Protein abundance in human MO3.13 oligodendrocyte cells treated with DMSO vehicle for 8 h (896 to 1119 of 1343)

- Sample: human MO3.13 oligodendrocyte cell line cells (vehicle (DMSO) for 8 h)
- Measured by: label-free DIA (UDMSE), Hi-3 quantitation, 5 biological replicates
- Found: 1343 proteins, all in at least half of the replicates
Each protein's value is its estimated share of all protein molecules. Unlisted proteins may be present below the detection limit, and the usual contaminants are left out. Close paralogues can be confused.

Coiled-coil domain-containing protein 86 (CCDC86) [Q9H6F5]: 120 ppm; Sorting nexin-6 (SNX6) [Q9UNH7]: 120 ppm; Structural maintenance of chromosomes protein 3 (SMC3) [Q9UQE7]: 120 ppm; Adenylate kinase isoenzyme 1 (AK1) [P00568]: 120 ppm; Serine/arginine-rich splicing factor 6 (SRSF6) [Q13247]: 120 ppm; Serine/arginine-rich splicing factor 5 (SRSF5/SRSF4) [Q13243]: 120 ppm; SUMO-activating enzyme subunit 2 (UBA2) [Q9UBT2]: 120 ppm; Enoyl-CoA delta isomerase 1, mitochondrial (ECI1) [P42126]: 120 ppm; Splicing factor 3A subunit 3 (SF3A3) [Q12874]: 110 ppm; RNA-binding protein 25 (RBM25) [P49756]: 110 ppm; Cysteine and glycine-rich protein 2 (CSRP2) [Q16527]: 110 ppm; Tubulin alpha-8 chain (TUBA8) [Q9NY65]: 110 ppm; Eukaryotic translation initiation factor 5A-2 (EIF5A2) [Q9GZV4]: 110 ppm; Actin-related protein 2/3 complex subunit 5 (ARPC5) [O15511]: 110 ppm.
Protein mago nashi homolog (MAGOH/MAGOHB) [P61326]: 110 ppm; Ribosomal protein eS27-like (RPS27L) [Q71UM5]: 110 ppm; Actin-related protein 2/3 complex subunit 2 (ARPC2) [O15144]: 110 ppm; Tropomyosin alpha-4 chain (TPM4) [P67936]: 110 ppm; Procollagen-lysine,2-oxoglutarate 5-dioxygenase 2 (PLOD2) [O00469]: 110 ppm; Chitinase domain-containing protein 1 (CHID1) [Q9BWS9]: 110 ppm; Ribosome biogenesis regulatory protein homolog (RRS1) [Q15050]: 110 ppm; Cysteine and histidine-rich domain-containing protein 1 (CHORDC1) [Q9UHD1]: 110 ppm; Dihydrolipoyl dehydrogenase, mitochondrial (DLD) [P09622]: 110 ppm; Epididymis-specific alpha-mannosidase (MAN2B2) [Q9Y2E5]: 110 ppm; Putative protocadherin beta-18 (PCDHB18P) [Q96TA0]: 110 ppm; Gamma-enolase (ENO2) [P09104]: 110 ppm; Hydroxyacyl-coenzyme A dehydrogenase, mitochondrial (HADH/MRTFB) [Q16836]: 110 ppm; Protein tweety homolog 3 (TTYH3) [Q9C0H2]: 110 ppm.
Actin-related protein 3B (ACTR3B) [Q9P1U1]: 100 ppm; Leucine--tRNA ligase, cytoplasmic (LARS1) [Q9P2J5]: 100 ppm; Transcription factor BTF3 (BTF3) [P20290]: 100 ppm; DNA-3-methyladenine glycosylase (MPG) [P29372]: 100 ppm; Chloride intracellular channel protein 4 (CLIC4) [Q9Y696]: 100 ppm; Large ribosomal subunit protein eL42 (RPL36A/RPL36AL) [P83881]: 100 ppm; F-actin-capping protein subunit alpha-1 (CAPZA1) [P52907]: 100 ppm; Small nuclear ribonucleoprotein-associated proteins B and B' (SNRPB/SNRPN) [P14678]: 100 ppm; Ubiquitin carboxyl-terminal hydrolase 14 (USP14) [P54578]: 100 ppm; Prefoldin subunit 3 (VBP1) [P61758]: 100 ppm; 3-ketoacyl-CoA thiolase, mitochondrial (ACAA2) [P42765]: 100 ppm; Adenine phosphoribosyltransferase (APRT) [P07741]: 100 ppm; Fatty acid CoA ligase Acsl3 (ACSL3/ACSL4) [O95573]: 100 ppm; Guanine nucleotide-binding protein subunit alpha-13 (GNA13) [Q14344]: 100 ppm.
Diablo IAP-binding mitochondrial protein (DIABLO) [Q9NR28]: 100 ppm; Nuclear transport factor 2 (NUTF2) [P61970]: 100 ppm; L-lactate dehydrogenase A-like 6B (LDHAL6B) [Q9BYZ2]: 100 ppm; Proteasome subunit alpha type-4 (PSMA4) [P25789]: 100 ppm; Cytokine-like nuclear factor N-PAC (GLYR1) [Q49A26]: 99 ppm; Tubulin alpha chain-like 3 (TUBAL3) [A6NHL2]: 99 ppm; Apoptosis regulator BAX (BAX) [Q07812]: 98 ppm; General transcription factor II-I (GTF2I) [P78347]: 98 ppm; Probable ATP-dependent RNA helicase DDX46 (DDX46) [Q7L014]: 97 ppm; Cystathionine beta-synthase (CBS) [P35520]: 97 ppm; Ubiquitin carboxyl-terminal hydrolase 39 (USP39) [Q53GS9]: 97 ppm; Transcription elongation factor A protein 1 (TCEA1) [P23193]: 97 ppm; DnaJ homolog subfamily B member 1 (DNAJB1) [P25685]: 96 ppm; POTE ankyrin domain family member I (POTEI) [P0CG38]: 96 ppm.
Jupiter microtubule associated homolog 2 (JPT2) [Q9H910]: 95 ppm; FAS-associated factor 2 (FAF2) [Q96CS3]: 94 ppm; Guanine nucleotide-binding protein G(I)/G(S)/G(T) subunit beta-2 (GNB2/GNB4) [P62879]: 93 ppm; High mobility group protein B2 (HMGB2) [P26583]: 93 ppm; Homeobox protein HMX3 (HMX3) [A6NHT5]: 93 ppm; Fermitin family homolog 2 (FERMT2) [Q96AC1]: 93 ppm; L-lactate dehydrogenase A-like 6A (LDHAL6A) [Q6ZMR3]: 93 ppm; Transient receptor potential cation channel subfamily V member 5 (TRPV5) [Q9NQA5]: 93 ppm; Myosin light chain 6B (MYL6B) [P14649]: 92 ppm; Tyrosine--tRNA ligase, mitochondrial (YARS2) [Q9Y2Z4]: 92 ppm; L-lactate dehydrogenase C chain (LDHC) [P07864]: 92 ppm; Eukaryotic translation initiation factor 3 subunit G (EIF3G) [O75821]: 92 ppm; Aldo-keto reductase family 1 member B1 (AKR1B1) [P15121]: 91 ppm; Copine-1 (CPNE1) [Q99829]: 91 ppm.
Large ribosomal subunit protein eL43 (RPL37A) [P61513]: 90 ppm; Nuclear pore complex protein Nup93 (NUP93) [Q8N1F7]: 90 ppm; Syntaxin-12 (STX12) [Q86Y82]: 90 ppm; Beta-enolase (ENO3) [P13929]: 90 ppm; Ubiquitin-conjugating enzyme E2 variant 2 (UBE2V2) [Q15819]: 88 ppm; Valine--tRNA ligase (VARS1) [P26640]: 88 ppm; Nephrin (NPHS1) [O60500]: 88 ppm; Protein LLP homolog (LLPH) [Q9BRT6]: 88 ppm; Electron transfer flavoprotein subunit beta (ETFB) [P38117]: 88 ppm; GTP-binding protein 4 (GTPBP4) [Q9BZE4]: 87 ppm; Bromodomain adjacent to zinc finger domain protein 2A (BAZ2A) [Q9UIF9]: 87 ppm; Large ribosomal subunit protein eL33 (RPL35A) [P18077]: 87 ppm; Dihydrolipoyllysine-residue acetyltransferase component of pyruvate dehydrogenase complex, mitochondrial (DLAT) [P10515]: 87 ppm; Proteasome subunit beta type-3 (PSMB3) [P49720]: 87 ppm.
Kinesin-like protein KIF2C (KIF2C) [Q99661]: 86 ppm; Coiled-coil domain-containing protein 191 (CCDC191) [Q8NCU4]: 85 ppm; Galectin-1 (LGALS1) [P09382]: 85 ppm; Protein phosphatase 1 regulatory subunit 14B (PPP1R14B) [Q96C90]: 85 ppm; Eukaryotic translation initiation factor 3 subunit L (EIF3L) [Q9Y262]: 85 ppm; ATP synthase F(0) complex subunit f, mitochondrial (ATP5MF) [P56134]: 85 ppm; H/ACA ribonucleoprotein complex subunit 1 (GAR1) [Q9NY12]: 85 ppm; Large ribosomal subunit protein eL30 (RPL30) [P62888]: 84 ppm; Dynamin-2 (DNM2) [P50570]: 83 ppm; CUGBP Elav-like family member 2 (CELF2) [O95319]: 83 ppm, detected in 3 of 5; Ribosome production factor 2 homolog (RPF2) [Q9H7B2]: 83 ppm; Acidic leucine-rich nuclear phosphoprotein 32 family member A (ANP32A/ANP32CP) [P39687]: 83 ppm; Histone-lysine N-methyltransferase EHMT1 (EHMT1) [Q9H9B1]: 82 ppm; ADP-ribosylation factor 3 (ARF3/ARF1) [P61204]: 82 ppm.
Biorientation of chromosomes in cell division protein 1-like 1 (BOD1L1) [Q8NFC6]: 81 ppm; Mitochondrial adenyl nucleotide antiporter SLC25A24 (SLC25A24) [Q6NUK1]: 81 ppm; Cyclin-dependent kinase 2-associated protein 1 (CDK2AP1) [O14519]: 81 ppm; Cleavage stimulation factor subunit 3 (CSTF3) [Q12996]: 80 ppm; Histone H2A type 1-A (H2AC1) [Q96QV6]: 79 ppm, detected in 4 of 5; Proteasome subunit alpha type-6 (PSMA6) [P60900]: 79 ppm; Myeloid-derived growth factor (MYDGF) [Q969H8]: 79 ppm; D-dopachrome decarboxylase (DDT/DDTL) [P30046]: 79 ppm; Host cell factor 1 (HCFC1) [P51610]: 79 ppm; NADPH:adrenodoxin oxidoreductase, mitochondrial (FDXR) [P22570]: 78 ppm; Cytochrome b-c1 complex subunit Rieske, mitochondrial (UQCRFS1) [P47985]: 78 ppm; eIF5-mimic protein 2 (BZW1) [Q7L1Q6]: 78 ppm; Pyrroline-5-carboxylate reductase 1, mitochondrial (PYCR1) [P32322]: 77 ppm; Small glutamine-rich tetratricopeptide repeat-containing protein alpha (SGTA) [O43765]: 77 ppm.
Myosin regulatory light chain 12B (MYL12B/MYL12A) [O14950]: 77 ppm; Uncharacterized protein CXorf49 (CXorf49) [A8MYA2]: 77 ppm; Eukaryotic translation initiation factor 2A (EIF2A) [Q9BY44]: 76 ppm; Transcription factor A, mitochondrial (TFAM) [Q00059]: 76 ppm, detected in 4 of 5; Ras-related protein Rab-5A (RAB5A) [P20339]: 76 ppm; Succinate dehydrogenase [ubiquinone] flavoprotein subunit, mitochondrial (SDHA) [P31040]: 75 ppm; Heterogeneous nuclear ribonucleoprotein A1-like 2 (HNRNPA1L2) [Q32P51]: 74 ppm; Platelet-activating factor acetylhydrolase IB subunit alpha2 (PAFAH1B2) [P68402]: 73 ppm; Kinectin (KTN1) [Q86UP2]: 72 ppm; NADH-ubiquinone oxidoreductase 75 kDa subunit, mitochondrial (NDUFS1) [P28331]: 72 ppm; Programmed cell death protein 5 (PDCD5) [O14737]: 72 ppm; Pre-mRNA-splicing factor RBM22 (RBM22) [Q9NW64]: 71 ppm; Uroporphyrinogen decarboxylase (UROD) [P06132]: 71 ppm; RRP12-like protein (RRP12) [Q5JTH9]: 71 ppm.
Actin-related protein 3C (ACTR3C) [Q9C0K3]: 69 ppm; RNA-binding protein FXR1 (FXR1) [P51114]: 69 ppm; Glycine cleavage system H protein, mitochondrial (GCSH) [P23434]: 69 ppm; Putative heat shock protein HSP 90-beta 2 (HSP90AB2P) [Q58FF8]: 68 ppm; Mitochondrial import receptor subunit TOM22 homolog (TOMM22) [Q9NS69]: 68 ppm; Stomatin-like protein 2, mitochondrial (STOML2) [Q9UJZ1]: 68 ppm; Cleavage and polyadenylation specificity factor subunit 7 (CPSF7) [Q8N684]: 67 ppm; Guanine nucleotide-binding protein G(t) subunit alpha-3 (GNAT3) [A8MTJ3]: 67 ppm; Ras-related protein Rab-5C (RAB5C) [P51148]: 67 ppm; Pyruvate kinase PKLR (PKLR) [P30613]: 66 ppm; ATP-dependent RNA helicase DDX19A (DDX19A) [Q9NUU7]: 66 ppm; Large ribosomal subunit protein uL22 (RPL17) [P18621]: 66 ppm; Single-stranded DNA-binding protein, mitochondrial (SSBP1) [Q04837]: 66 ppm; U3 small nucleolar RNA-associated protein 18 homolog (UTP18) [Q9Y5J1]: 66 ppm.
Exosome complex component RRP42 (EXOSC7) [Q15024]: 65 ppm; ATPase family AAA domain-containing protein 3C (ATAD3C) [Q5T2N8]: 65 ppm; Nucleoporin Nup37 (NUP37) [Q8NFH4]: 64 ppm, detected in 4 of 5; ATP synthase peripheral stalk subunit b, mitochondrial (ATP5PB) [P24539]: 63 ppm; Vesicle-trafficking protein SEC22b (SEC22B) [O75396]: 63 ppm; Tubulin beta-1 chain (TUBB1) [Q9H4B7]: 62 ppm; BolA-like protein 2 (BOLA2) [Q9H3K6]: 62 ppm; Coatomer subunit beta' (COPB2) [P35606]: 62 ppm; Peptidyl-prolyl cis-trans isomerase FKBP3 (FKBP3) [Q00688]: 62 ppm; Eukaryotic translation initiation factor 3 subunit H (EIF3H) [O15372]: 62 ppm; Integrator complex subunit 9 (INTS9) [Q9NV88]: 62 ppm; Ataxin-10 (ATXN10) [Q9UBB4]: 61 ppm; WD40 repeat-containing protein SMU1 (SMU1) [Q2TAY7]: 61 ppm; Ribosomal RNA small subunit methyltransferase NEP1 (EMG1) [Q92979]: 61 ppm.
Transformer-2 protein homolog beta (TRA2B) [P62995]: 61 ppm, detected in 4 of 5; Microtubule-associated protein 1 light chain 3 beta (MAP1LC3B/MAP1LC3B2) [Q9GZQ8]: 61 ppm; Protein-L-isoaspartate(D-aspartate) O-methyltransferase (PCMT1) [P22061]: 60 ppm; pre-rRNA 2'-O-ribose RNA methyltransferase FTSJ3 (FTSJ3) [Q8IY81]: 60 ppm; Probable rRNA-processing protein EBP2 (EBNA1BP2) [Q99848]: 60 ppm; Guanylate cyclase soluble subunit alpha-2 (GUCY1A2) [P33402]: 60 ppm; Tubulin alpha-1C chain (TUBA1C) [Q9BQE3]: 59 ppm; DNA-directed RNA polymerases I and III subunit RPAC1 (POLR1C) [O15160]: 59 ppm; KH domain-containing, RNA-binding, signal transduction-associated protein 3 (KHDRBS3) [O75525]: 59 ppm; Catechol O-methyltransferase (COMT) [P21964]: 59 ppm; ATP-dependent RNA helicase DDX50 (DDX50) [Q9BQ39]: 58 ppm; Malate dehydrogenase, cytoplasmic (MDH1) [P40925]: 58 ppm; Protein SETSIP (SETSIP) [P0DME0]: 58 ppm; Cytochrome b5 type B (CYB5B) [O43169]: 58 ppm.
Septin-14 (SEPTIN14) [Q6ZU15]: 57 ppm; TPT1-like protein (Q56UQ5): 56 ppm; Chromosome-associated kinesin KIF4A (KIF4A) [O95239]: 55 ppm; BOS complex subunit NCLN (NCLN) [Q969V3]: 55 ppm; Poly(rC)-binding protein 3 (PCBP3) [P57721]: 55 ppm; Clathrin heavy chain 2 (CLTCL1) [P53675]: 55 ppm; Small nuclear ribonucleoprotein Sm D2 (SNRPD2) [P62316]: 55 ppm; Eukaryotic translation initiation factor 4H (EIF4H) [Q15056]: 55 ppm; AP-2 complex subunit alpha-1 (AP2A1) [O95782]: 54 ppm; ADP-ribosylation factor 4 (ARF4) [P18085]: 54 ppm; ADP-ribosylation factor-like protein 1 (ARL1) [P40616]: 54 ppm; Probable helicase senataxin (SETX) [Q7Z333]: 54 ppm; Endoplasmic reticulum resident protein 44 (ERP44) [Q9BS26]: 53 ppm; Modulator of apoptosis 1 (MOAP1) [Q96BY2]: 52 ppm.
Rab GDP dissociation inhibitor alpha (GDI1) [P31150]: 52 ppm; Ras-related protein Rab-8B (RAB8B) [Q92930]: 51 ppm; Large ribosomal subunit protein uL11m (MRPL11) [Q9Y3B7]: 51 ppm; Ras-related protein Rab-10 (RAB10) [P61026]: 51 ppm; Putative beta-actin-like protein 3 (POTEKP) [Q9BYX7]: 50 ppm; Importin-7 (IPO7) [O95373]: 49 ppm; Elongin-B (ELOB) [Q15370]: 49 ppm; High mobility group nucleosome-binding domain-containing protein 3 (HMGN3) [Q15651]: 49 ppm; Signal recognition particle subunit SRP68 (SRP68) [Q9UHB9]: 49 ppm; 45 kDa calcium-binding protein (SDF4) [Q9BRK5]: 49 ppm; Protein PIMREG (PIMREG) [Q9BSJ6]: 49 ppm; Protein kinase C-binding protein NELL2 (NELL2) [Q99435]: 49 ppm; Pleiotropic regulator 1 (PLRG1) [O43660]: 48 ppm, detected in 4 of 5; Glutathione peroxidase 7 (GPX7) [Q96SL4]: 48 ppm.
Cleavage and polyadenylation specificity factor subunit 2 (CPSF2) [Q9P2I0]: 48 ppm; Putative protein FAM10A4 (ST13P4) [Q8IZP2]: 48 ppm; Ras-related protein Ral-A (RALA/RALB) [P11233]: 47 ppm; Cyclin-dependent kinase 2 (CDK2) [P24941]: 47 ppm; Rho GDP-dissociation inhibitor 1 (ARHGDIA) [P52565]: 46 ppm; Malectin (MLEC) [Q14165]: 46 ppm; Cytochrome c1, heme protein, mitochondrial (CYC1) [P08574]: 45 ppm; Myristoylated alanine-rich C-kinase substrate (MARCKS) [P29966]: 45 ppm; Ribosomal protein uL3-like (RPL3L) [Q92901]: 45 ppm; F-actin-capping protein subunit alpha-2 (CAPZA2) [P47755]: 45 ppm; Prefoldin subunit 6 (PFDN6) [O15212]: 44 ppm; Probable ATP-dependent RNA helicase DDX27 (DDX27) [Q96GQ7]: 43 ppm; Mannosyl-oligosaccharide glucosidase (MOGS) [Q13724]: 43 ppm; Nucleolar protein 6 (NOL6) [Q9H6R4]: 43 ppm.
Casein kinase II subunit beta (CSNK2B) [P67870]: 43 ppm; Emerin (EMD) [P50402]: 43 ppm; Nucleus accumbens-associated protein 1 (NACC1) [Q96RE7]: 42 ppm, detected in 3 of 5; Protein dpy-30 homolog (DPY30) [Q9C005]: 42 ppm; Small ribosomal subunit protein bS1m (MRPS28) [Q9Y2Q9]: 42 ppm; Cancer/testis antigen 1 (CTAG1A) [P78358]: 42 ppm; Small G protein signaling modulator 2 (SGSM2) [O43147]: 42 ppm, detected in 4 of 5; Neprilysin (MME) [P08473]: 41 ppm, detected in 4 of 5; WD repeat-containing protein 82 (WDR82) [Q6UXN9]: 41 ppm; Putative coiled-coil-helix-coiled-coil-helix domain-containing protein CHCHD2P9, mitochondrial (CHCHD2P9/CHCHD2) [Q5T1J5]: 41 ppm, detected in 4 of 5; Peptidyl-tRNA hydrolase 2, mitochondrial (PTRH2) [Q9Y3E5]: 41 ppm; Ras-related protein Rab-12 (RAB12) [Q6IQ22]: 41 ppm; Alpha-centractin (ACTR1A) [P61163]: 40 ppm; Trifunctional enzyme subunit alpha, mitochondrial (HADHA) [P40939]: 40 ppm.